VKORC1L1 Vitamin-K-epoxide reductase (warfarin-sensitive), Gallus gallus

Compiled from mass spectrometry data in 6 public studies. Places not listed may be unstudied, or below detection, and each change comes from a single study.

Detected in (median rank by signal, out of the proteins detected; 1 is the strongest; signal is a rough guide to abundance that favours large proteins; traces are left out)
- chondrogenic micromass culture — #1400 of 5900 (1 study)
- midbrain — #1700 of 5800 (1 study)
- liver — #2300 of 5300 (1 study)
- brain — #2500 of 6300 (1 study)
- DT40 cells — #2200 of 4100 (1 study)

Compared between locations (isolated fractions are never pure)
- Gallus gallus embryo cells | migrasomes (collagen) vs cell body | 3.4× higher (n=3)
- Gallus gallus embryo cells | migrasomes (trypsin) vs cell body | 2.5× higher (n=2)